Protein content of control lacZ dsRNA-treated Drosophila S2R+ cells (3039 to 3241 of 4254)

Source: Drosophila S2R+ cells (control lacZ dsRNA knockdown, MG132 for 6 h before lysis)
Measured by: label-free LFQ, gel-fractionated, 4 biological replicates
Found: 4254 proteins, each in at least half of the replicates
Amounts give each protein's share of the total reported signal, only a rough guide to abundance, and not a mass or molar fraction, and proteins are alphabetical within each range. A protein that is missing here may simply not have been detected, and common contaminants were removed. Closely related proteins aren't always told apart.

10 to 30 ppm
ais, Probable ATP-dependent RNA helicase DDX52
Alg3, Dolichyl-P-Man:Man5GlcNAc2-PP-dolichol alpha-1,3-mannosyltransferase Alg3
alpha-Est10, Carboxylic ester hydrolase
alpha-Man-Ib, alpha-1,2-Mannosidase
Amph, Amphiphysin, isoform C
Arf4, ADP ribosylation factor 4
ArfGAP1, ADP-ribosylation factor GTPase activating protein 1, isoform B
Arl1, ADP-ribosylation factor-like protein 1
AsnRS-m, asparagine--tRNA ligase
Asun, Protein asunder
Atu, Another transcription unit protein
ball, Nucleosomal histone kinase 1
BcDNA:RE07994, Nucleolar protein 16
be, Ben, isoform C
BEST:LD29214, ADD domain-containing protein 1, isoform A
Br140, Bromodomain-containing protein homolog
brat, Protein brain tumor
BRWD3, BRWD3
Bsg, Basigin, isoform A
bun, Protein bunched, class 2/F/G isoform
Bx42, Puff-specific protein Bx42
cact, NF-kappa-B inhibitor cactus
CDase, Neutral ceramidase
Cdk9, Cyclin-dependent kinase 9
cer, Crammer
CG10874-RB, Uncharacterized protein, isoform B
CG11935, palmitoyl-protein hydrolase
CG1317-RB, CG1317, isoform B
CG13795-RB, Transporter
CG14200, Uncharacterized protein, isoform A
CG14286, UPF0488 protein CG14286
CG14803, Protein MMS22-like
CG1575, CG1575, isoform A
CG17141, Mitochondrial ribosome-associated GTPase 1
CG17338, Uncharacterized protein, isoform C
CG17929, Major facilitator superfamily (MFS) profile domain-containing protein
CG2059, CG2059, isoform A
CG2186, CG2186, isoform A
CG31688, Uncharacterized protein, isoform B
CG32407, Uncharacterized protein, isoform A
CG3358, CG3358, isoform E
CG3500-RA, CG3500, isoform A
CG3625, CG3625, isoform B
CG45186, Supervillin, isoform AE
CG4622, Zinc finger CCHC domain-containing protein 8 homolog
CG4882, CG4882, isoform A
CG5004-RA, CG5004, isoform B
CG5010, CG5010, isoform A
CG5087, CG5087, isoform B
CG5196-RA, Palmitoyltransferase
CG5664, CG5664, isoform A
CG5877, CG5877, isoform A
CG5903, MICOS complex subunit
CG6712, Probable ribosome production factor 1
CG6833, CG6833, isoform A
CG6983, CG6983, isoform A
CG7718, CDP-diacylglycerol--glycerol-3-phosphate 3-phosphatidyltransferase
CG7997, CG7997, isoform A
CG8001, CG8001, isoform B
CG8066, CG8066, isoform A
CG8188, Ubiquitin-conjugating enzyme E2 S
CG8202, VPS35 endosomal protein sorting factor-like
CG9205, CG9205, isoform A
CG9216, GH03748p2
CG9531, CG9531, isoform A
CG9545, Uncharacterized protein, isoform B
CG9706-RA, CG9706, isoform A
Coq3, Ubiquinone biosynthesis O-methyltransferase, mitochondrial
CoVb, Cytochrome c oxidase subunit 5B, isoform A
crq, Protein croquemort
Csl4, Csl4
CSN8, COP9 signalosome complex subunit 8
CT33252, AT18603p
cue, Protein cueball
cup, Protein cup
CycY, Cyclin Y, isoform A
Cyp12d1-d/Cyp12d1-p, Probable cytochrome P450 12d1 distal, mitochondrial
D19A, D19A
d4, D4, isoform C
Dbct, Dihydrolipoamide acetyltransferase component of pyruvate dehydrogenase complex
dbe, KRR1 small subunit processome component homolog
Dhfr, Dihydrofolate reductase
dlt, Protein disks lost
Dmel\CG10194, GH04973p
Dmel\CG10512, SD05439p1
Dmel\CG10898, LD28119p
Dmel\CG10914, RE23670p
Dmel\CG12325, LD10780p
Dmel\CG14646, RE35255p
Dmel\CG16903, LD24704p
Dmel\CG2701, EG:95B7.9 protein
Dmel\CG5346, FI07970p
Dmel\CG6683, LD07728p
Dmel\CG7453, Uncharacterized protein
Dmel\CG7706, FHA domain-containing protein
Dmel\CG8173, RE25723p
Dmel\CG8237, LD27256p
Dmel\CG9344, U6 snRNA-associated Sm-like protein LSm6
Dpy-30L1, Protein dpy-30 homolog
Dysb, Dysbindin protein homolog
egr, Tumor necrosis factor family member eiger
EloA, Transcription elongation factor B polypeptide 3
EMC5, Membrane magnesium transporter
enok, Histone acetyltransferase
Fitm2, Acyl-coenzyme A diphosphatase FITM2
for, cGMP-dependent protein kinase, isozyme 2 forms cD4/T1/T3A/T3B
frj, Membrane-bound acylglycerophosphatidylinositol O-acyltransferase frj
GCC88, GCC88 ortholog
gce, Germ cell-expressed bHLH-PAS, isoform C
Gle1, mRNA export factor Gle1
Grip75, Gamma-tubulin complex component 4 homolog
Gug, Grunge, isoform H
hay, General transcription and DNA repair factor IIH helicase/translocase subunit XPB
hd, Protein downstream neighbor of son homolog
heix, UbiA prenyltransferase domain-containing protein 1 homolog
heph, Hephaestus
Hnf4, Transcription factor HNF-4 homolog
Hsp26, Heat shock protein 26
IKKepsilon, FI05319p
Indy, Protein I'm not dead yet
Ino80, Chromatin-remodeling ATPase INO80
IntS6, Integrator complex subunit 6
IntS9, Integrator complex subunit 9
ix, Mediator of RNA polymerase II transcription subunit 29
JMJD5, Jumonji C domain-containing protein 5
JMJD6, Bifunctional arginine demethylase and lysyl-hydroxylase JMJD6
Kif3C, Kinesin-like protein
l(2)10685, NOL1/NOP2/Sun domain family member 4
l(2)37Cd, Lethal (2) 37Cd
Lamp1, Lysosome-associated membrane glycoprotein 5
LanB2, Laminin subunit gamma-1
Lnk, Lnk, isoform E
LTV1, Protein LTV1 homolog
Marf, Transmembrane GTPase Marf
MED15, Mediator of RNA polymerase II transcription subunit 15
MED16, Mediator of RNA polymerase II transcription subunit 16
MED31, Mediator of RNA polymerase II transcription subunit 31
MED6, Mediator of RNA polymerase II transcription subunit 6
Mes2, Mesoderm-expressed 2, isoform B
MetRS-m, Methionine--tRNA ligase, mitochondrial
mio, GATOR2 complex protein Mio
Mob4, MOB kinase activator-like 4
Motor, Protein movement modulator
mRpL48, Mitochondrial ribosomal protein L48, isoform A
mRpS35, LD06441p
Mtx2, LD33138p
mu2, Mutator 2, isoform B
Nbr, Exonuclease mut-7 homolog
NC2alpha, Negative cofactor 2alpha
ND-42, NADH dehydrogenase [ubiquinone] 1 alpha subcomplex subunit 10, mitochondrial
ND-B17, GM23292p
neb, LP17758p
Nedd8, Ubiquitin-like protein NEDD8
Nemp, Nuclear envelope integral membrane protein
Nmrk, SD05789p2
Nnp-1, Ribosomal RNA processing protein 1 homolog
p120ctn, Adherens junction protein p120
Pdk, [Pyruvate dehydrogenase (acetyl-transferring)] kinase, mitochondrial
Pez, Pez, isoform A
Pgant35A, Polypeptide N-acetylgalactosaminyltransferase 35A
PGAP1, GPI inositol-deacylase
Pi3K59F, Phosphatidylinositol 3-kinase
Pih1D1, Pih1D1, isoform D
Pym, Partner of Y14 and mago
raw, Raw, isoform A
Rbbp5, Retinoblastoma-binding protein 5 homolog
Rga, Regulator of gene activity
rictor, Rapamycin-insensitive companion of Tor, isoform C
RIOK2, RIO kinase 2
Rnmt, mRNA cap guanine-N(7) methyltransferase
robo, Roundabout 1, isoform A
RpL34a, Large ribosomal subunit protein eL34
Sas10, Something about silencing protein 10
Set1, Histone-lysine N-methyltransferase SETD1
sip1, Septin-interacting protein 1
Sirt2, NAD-dependent protein deacetylase Sirt2
Spase25, Signal peptidase complex subunit 2
Spf30, Survival of motor neuron-related-splicing factor 30
Srp19, Signal recognition particle 19 kDa protein
Su(var)3-3, Possible lysine-specific histone demethylase 1
Surf6, Surfeit locus protein 6 homolog
Taf7, Transcription initiation factor TFIID subunit 7
Taf9, Transcription initiation factor TFIID subunit 9
Tango11, Transport and Golgi organization protein 11
Tango14, ditrans,polycis-polyprenyl diphosphate synthase [(2E,6E)-farnesyldiphosphate specific]
Tao, Serine/threonine-protein kinase Tao
TfIIFalpha, General transcription factor IIF subunit 1
thoc6, THO complex subunit 6
Tim23, SD19278p
Tmem126, Transmembrane protein 126
Top3alpha, DNA topoisomerase 3-alpha
Trm7-32, tRNA (cytidine(32)-2'-O)-methyltransferase
trus, Toys are us
tsu, RNA-binding protein 8A
Unc-76, LD08195p
ValRS-m, CG5660, isoform A
vir-1, GH02216p
Vps13B, Vacuolar protein sorting 13B, isoform A
Vps51, Vacuolar protein sorting-associated protein 51 homolog
wac, Augmin complex subunit wac
X11L, LD29081p
zf30C, LD23102p
ZnT41F, LD05335p